## NADH dehydrogenase [ubiquinone] 1 beta subcomplex subunit 10 (ND-PDSW), Drosophila melanogaster [Q9VQR2]

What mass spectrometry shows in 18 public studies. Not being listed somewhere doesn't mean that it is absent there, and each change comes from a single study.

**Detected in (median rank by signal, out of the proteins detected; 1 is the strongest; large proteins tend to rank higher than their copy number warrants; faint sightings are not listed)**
  flight muscle; rank 130 of 2200 (1 study)
  whole body; rank 230 of 4300 (2 studies, 200 to 260)
  prepupa; rank 440 of 6900 (1 study)
  larva; rank 400 of 5100 (2 studies, 360 to 440)
  testis; rank 510 of 5700 (1 study)
  head; rank 660 of 5300 (3 studies, 620 to 740)
  midgut; rank 550 of 1400 (3 studies, 360 to 990)
  embryo; rank 1000 of 1600 (1 study)

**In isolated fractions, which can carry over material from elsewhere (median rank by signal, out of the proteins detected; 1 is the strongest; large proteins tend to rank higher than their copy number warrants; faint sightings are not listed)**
  brain, mitochondria; rank 320 of 2000 (1 study)
  L2-4 cells, final pellet; rank 450 of 3300 (1 study)
  Kc167 cells, nucleus; rank 620 of 3600 (1 study)
  embryo, nucleus; rank 720 of 3600 (1 study)
  L2-4 cells, membranes; rank 970 of 3900 (1 study)

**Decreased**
  fat body of third instar Drosophila melanogaster larvae; POLγ exonuclease-deficient mtDNA mutator vs tamas wild-type control: 1.9-fold (n=4)
  dissected guts of adult male Drosophila melanogaster; P. entomophila infection (6 h) vs uninfected: 1.7-fold (n=5)
  dissected guts of adult male Drosophila melanogaster; P. entomophila infection (16 h) vs uninfected: 1.6-fold (n=5)
  dissected guts of adult female Drosophila melanogaster; P. entomophila infection (16 h) vs uninfected: 1.9-fold (n=5)
  indirect flight muscles of adult Drosophila melanogaster; salm knockdown vs wild type: 2.1-fold (n=2)
  whole third instar Drosophila melanogaster larvae; POLγ exonuclease-deficient mtDNA mutator vs tamas wild-type control: 2.3-fold (n=4)
  Drosophila melanogaster prepupae; Lsp2 knockdown vs control: 1.6-fold (n=6)

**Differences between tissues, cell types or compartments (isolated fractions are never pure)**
  Drosophila melanogaster; jump muscle vs flight muscle: 8-fold lower (n=2)